# PE 30:0

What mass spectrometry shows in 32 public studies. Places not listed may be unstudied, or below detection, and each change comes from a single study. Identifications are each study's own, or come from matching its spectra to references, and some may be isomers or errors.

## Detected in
blood plasma (Homo sapiens)	4 studies
sciatic nerve (Mus musculus)	3 studies
Huh-7 Lok cells (Homo sapiens)	2 studies
kidney (Mus musculus)	2 studies
skeletal muscle (Mus musculus)	2 studies
eggs (Aedes albopictus)	1 study
head (Drosophila melanogaster)	1 study
white adipose tissue (Homo sapiens)	1 study
Huh7 cells (Homo sapiens)	1 study
blood serum (Homo sapiens)	1 study
GSC 8-11 cells (Homo sapiens)	1 study
pancreatic cyst fluid (Homo sapiens)	1 study
skeletal muscle (Homo sapiens)	1 study
muscle (Homo sapiens)	1 study
BT-549 cells (Homo sapiens)	1 study
prostate (Homo sapiens)	1 study
22Rv1 cells (Homo sapiens)	1 study
umbilical cord blood plasma (Homo sapiens)	1 study
cord blood plasma (Homo sapiens)	1 study
brain organoids (Homo sapiens)	1 study
HEK293T cells (Homo sapiens)	1 study
brown adipose tissue (Mus musculus)	1 study
feces (Mus musculus)	1 study
retina (Mus musculus)	1 study
blood plasma (Mus musculus)	1 study
liver (Mus musculus)	1 study
dorsal root ganglion (Mus musculus)	1 study
cecum (Mus musculus with Bacteroides thetaiotaomicron)	1 study
entorhinal cortex (Mus musculus)	1 study
primary visual cortex (Mus musculus)	1 study
lung (Mus musculus)	1 study
CD4+ T cells (Mus musculus)	1 study
distal colon (Rattus norvegicus)	1 study
colon (Rattus norvegicus)	1 study
intestinal neoplasm (Rattus norvegicus)	1 study
cultured cells (Veillonella parvula)	1 study
feces (microbial community with Homo sapiens)	1 study

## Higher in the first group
delivery vs first trimester [maternal blood plasma from pregnant women]: 1.6× (n=56)
lauric acid-rich diet vs normal chow, both with vehicle [plasma of female mice with experimental autoimmune encephalomyelitis]: 240× (n=9)

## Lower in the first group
SPT knockout B. thetaiotaomicron vs wild-type B. thetaiotaomicron colonization [caecal samples of germ-free C57BL/6 mice colonized with Bacteroides thetaiotaomicron]: 2.1× (n=6)
spt deletion vs wild type [Bacteroides thetaiotaomicron VPI-5482 cultures grown in minimal medium with lactose]: 2.7× (n=3)
db/db diabetic vs db/m control [retina of mice]: 1.8× (n=10)

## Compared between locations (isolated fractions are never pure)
cord blood vs first trimester maternal plasma [Homo sapiens]: 1.8× lower (n=44)